Proteins in whole-body washes of Ooceraea biroi ant pupae

Pupae of the clonal raider ant Ooceraea biroi were taken from colonies with adult workers and rinsed in water to collect material from the body surface. These washes served as a control for the fluid that late pupae secrete from the tip of the abdomen, which is a modified moulting fluid. This control helps tell whether a protein found in the secretion comes from the fluid itself or just from the pupal surface.

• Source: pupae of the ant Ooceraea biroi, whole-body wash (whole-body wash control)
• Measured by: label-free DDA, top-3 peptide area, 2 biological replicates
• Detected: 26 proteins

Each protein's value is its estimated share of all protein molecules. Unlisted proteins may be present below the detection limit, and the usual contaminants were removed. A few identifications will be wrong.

rank	gene_name	name	abundance (ppm)	detected_in
1	X777_07182	Vitellogenin	160000	1/2
2	DMN91_006368	Uncharacterized protein	140000	2/2
3	DMN91_007889	C-type lectin domain-containing protein	79000	1/2
4	X777_01321	VWFC domain-containing protein	66000	1/2
5	DMN91_005394	Serpin B8	55000	2/2
6	DMN91_004858	Transferrin	50000	1/2
7	X777_12497	Cuticlin-1	49000	1/2
8	X777_07181	Vitellogenin	43000	1/2
9	X777_11985	Apolipoprotein D	33000	1/2
10	DMN91_000885	Glucosylceramidase	28000	1/2
11	X777_00386	N(4)-(Beta-N-acetylglucosaminyl)-L-asparaginase	26000	1/2
12	X777_14558	Arylphorin subunit alpha	26000	1/2
13	X777_09983	Apolipophorins	22000	1/2
14	X777_04220	Venom allergen	20000	1/2
15	X777_14619	Protein G12	19000	1/2
16	DMN91_000580	Elongation factor 1-alpha	15000	1/2
17	X777_01890	Regucalcin	14000	1/2
18	X777_04860	Trypsin-1	13000	1/2
19	X777_01833	Peroxiredoxin	13000	1/2
20	X777_02478	Hexamerin	12000	1/2
21	DMN91_009519	Zinc carboxypeptidase A	9100	1/2
22	X777_11070	Tubulin alpha chain	8600	1/2
23	X777_07997	Superoxide dismutase	7400	1/2
24	DMN91_006318	Heat shock protein HSP 90-alpha	7200	1/2
25	X777_13613	Beta-hexosaminidase	6900	1/2
26	DMN91_008341	Alpha-mannosidase	4100	1/2

Vitellogenin and transferrin, which are abundant insect haemolymph proteins, rank high, and the haemolymph and storage proteins apolipophorin, arylphorin and hexamerin are also present, along with cuticle-associated proteins such as cuticlin. Because the pupae came from colonies where adults tend them, some surface material may come from adult workers or from traces of the pupal secretion.